# PC 17:0_20:4

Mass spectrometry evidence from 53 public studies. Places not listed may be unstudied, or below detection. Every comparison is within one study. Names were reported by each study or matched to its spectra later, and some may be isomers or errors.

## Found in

- blood plasma (Homo sapiens) [7 studies]
- liver (Mus musculus) [5 studies]
- blood plasma (Mus musculus) [4 studies]
- heart (Mus musculus) [3 studies]
- blood serum (Homo sapiens) [2 studies]
- left ventricle (Homo sapiens) [2 studies]
- bone marrow-derived macrophages (Mus musculus) [2 studies]
- basal ganglia (Mus musculus) [2 studies]
- cerebellum (Mus musculus) [2 studies]
- cerebral cortex (Mus musculus) [2 studies]
- hippocampus (Mus musculus) [2 studies]
- hypothalamus (Mus musculus) [2 studies]
- medulla (Mus musculus) [2 studies]
- midbrain (Mus musculus) [2 studies]
- olfactory bulb (Mus musculus) [2 studies]
- pons (Mus musculus) [2 studies]
- thalamus (Mus musculus) [2 studies]
- skeletal muscle (Danio rerio) [1 study]
- whole body (Haemonchus contortus) [1 study]
- dried blood spots (Homo sapiens) [1 study]
- tongue (Homo sapiens) [1 study]
- dedifferentiated liposarcoma cells (Homo sapiens) [1 study]
- subcutaneous adipose tissue (Homo sapiens) [1 study]
- visceral adipose tissue (Homo sapiens) [1 study]
- A375 cells (Homo sapiens) [1 study]
- umbilical cord blood plasma (Homo sapiens) [1 study]
- aortic valve (Homo sapiens) [1 study]
- U2OS cells (Homo sapiens) [1 study]
- MCF-7 cells (Homo sapiens) [1 study]
- T-47D cells (Homo sapiens) [1 study]
- A549 cells (Homo sapiens) [1 study]
- MIA PaCa-2 cells (Homo sapiens) [1 study]
- Hep3B cells (Homo sapiens) [1 study]
- dorsolateral prefrontal cortex (Homo sapiens) [1 study]
- HT-1080 cells (Homo sapiens) [1 study]
- adrenal gland (Mus musculus) [1 study]
- skeletal muscle (Mus musculus) [1 study]
- small intestine (Mus musculus) [1 study]
- testis (Mus musculus) [1 study]
- blood serum (Mus musculus) [1 study]
- retina (Mus musculus) [1 study]
- ear skin (Mus musculus) [1 study]
- heart ventricle (Mus musculus) [1 study]
- liver tumor (Mus musculus) [1 study]
- brain (Mus musculus) [1 study]
- cultured cells (Mycoplasma mycoides) [1 study]
- spleen (Myotis lucifugus) [1 study]
- spleen (Myotis lucifugus with Pseudogymnoascus destructans) [1 study]
- white adipose tissue (Myotis lucifugus) [1 study]
- blood serum (Rattus norvegicus) [1 study]
- blood plasma (Rattus norvegicus) [1 study]
- gastrocnemius muscle (Rattus norvegicus) [1 study]
- heart (Rattus norvegicus) [1 study]
- kidney (Rattus norvegicus) [1 study]
- lung (Rattus norvegicus) [1 study]
- liver (Rattus norvegicus) [1 study]
- brown adipose tissue (Rattus norvegicus) [1 study]
- white adipose tissue (Rattus norvegicus) [1 study]

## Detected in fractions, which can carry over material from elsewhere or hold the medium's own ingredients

- skeletal muscle, mitochondria (Homo sapiens) [1 study]
- heart, mitochondria (Mus musculus) [1 study]
- skeletal muscle, mitochondria (Mus musculus) [1 study]
- blood plasma, lipoprotein fractions (Mus musculus) [1 study]
- kidney cortex, mitochondria (Rattus norvegicus) [1 study]

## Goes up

- vemurafenib-resistant vs parental — human A375 melanoma cells — 2.4-fold (n=4)
- high-fat diet for 10 weeks vs chow diet, both in adult mice — blood plasma of male C57BL/6 mice — 3.1-fold (n=10)
- high-fat diet vs chow diet, both with plain water — serum of adult male C57BL/6 mice — 3-fold (n=11)
- acetylated LDL preload vs untreated — bone marrow-derived macrophages from male C57BL/6J mice — 2-fold (n=4)
- TLR3 ligand (48 h) vs untreated — bone marrow-derived macrophages from male C57BL/6J mice — 2.2-fold (n=4)
- TLR4 ligand (48 h) vs untreated — bone marrow-derived macrophages from male C57BL/6J mice — 2.2-fold (n=4)
- TLR3 ligand (48 h) vs no ligand, both preloaded with acetylated LDL — bone marrow-derived macrophages from male C57BL/6J mice — 1.7-fold (n=4)
- TLR3 ligand (24 h) vs untreated — bone marrow-derived macrophages differentiated in culture from C57BL/6J mice — 2.4-fold (n=4)
- TLR4 ligand (24 h) vs untreated — bone marrow-derived macrophages differentiated in culture from C57BL/6J mice — 2.6-fold (n=4)
- TLR3 ligand (48 h) vs untreated — bone marrow-derived macrophages differentiated in culture from C57BL/6J mice — 2.4-fold (n=4)
- TLR4 ligand (48 h) vs untreated — bone marrow-derived macrophages differentiated in culture from C57BL/6J mice — 2.3-fold (n=4)
- TLR3 ligand (48 h) vs untreated, wild type — bone marrow-derived macrophages from C57BL/6J mice — 2.9-fold (n=3)
- TLR4 ligand (48 h) vs untreated, wild type — bone marrow-derived macrophages from C57BL/6J mice — 2.4-fold (n=4)
- TLR3 ligand (48 h) vs untreated — bone marrow-derived macrophages from C57BL/6J mice — 2.2-fold (n=4)
- TLR4 ligand (48 h) vs untreated — bone marrow-derived macrophages from C57BL/6J mice — 1.9-fold (n=4)
- TLR4 ligand (48 h) vs untreated, in MyD88 knockout — bone marrow-derived macrophages from C57BL/6J mice — 2.1-fold (n=4)
- giredestrant (7 days) vs DMSO — human MCF-7 breast cancer cells — 2.1-fold (n=4)
- giredestrant (14 days) vs DMSO — human MCF-7 breast cancer cells — 1.8-fold (n=4)
- giredestrant (1 nM, 7 days) vs DMSO — human MCF-7 breast cancer cells — 1.6-fold (n=4)
- giredestrant plus palbociclib (7 days) vs DMSO — human MCF-7 breast cancer cells — 1.8-fold (n=4)
- giredestrant (1 nM, 7 days) vs DMSO — human T-47D breast cancer cells — 1.6-fold (n=4)
- palbociclib (200 nM, 7 days) vs DMSO — human T-47D breast cancer cells — 1.5-fold (n=4)
- giredestrant plus palbociclib (7 days) vs DMSO — human T-47D breast cancer cells — 1.8-fold (n=4)

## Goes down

- ranolazine vs no ranolazine, in vemurafenib-resistant cells — human A375 melanoma cells — 1.6-fold (n=4)
- Fads2 knockout vs wild type — adrenal gland of 8-10 week old male C57BL/6J mice — 7.7-fold (n=3)
- swim training (4 weeks) vs non-swimming — blood plasma of adult male FVB/N mice — 1.7-fold (n=6)
- alkylglycerol diet vs standard chow, in dilated cardiomyopathy — blood plasma of 26-week-old female mice — 2.4-fold (n=7)
- alkylglycerol diet vs standard chow, in non-transgenic mice — blood plasma of 26-week-old female mice — 2.3-fold (n=11)
- alkylglycerol diet vs standard chow, in dilated cardiomyopathy — blood plasma of 26-week-old male mice — 1.5-fold (n=8)
- TLR7 ligand (48 h) vs untreated — bone marrow-derived macrophages differentiated in culture from C57BL/6J mice — 1.5-fold (n=4)
- oleic acid (24 h) vs basal medium, in wild-type PNPLA3 cells — human Hep3B cells expressing wild-type PNPLA3 — 1.7-fold (n=12)
- Fads2 knockout vs wild type — liver of 8-10 week old male C57BL/6J mice — 6.8-fold (n=3)
- ethanol binge (5 g/kg, 9 h) vs saline, fat-1 mice on a high-fat diet — liver of female fat-1 transgenic mice fed a high-fat diet — 1.7-fold (n=7)
- Fads2 knockout vs wild type — skeletal muscle of 8-10 week old male C57BL/6J mice — 2.7-fold (n=3)
- Fads2 knockout vs wild type — small intestine of 8-10 week old male C57BL/6J mice — 6-fold (n=3)
- Fads2 knockout vs wild type — testis of 8-10 week old male C57BL/6J mice — 2.1-fold (n=3)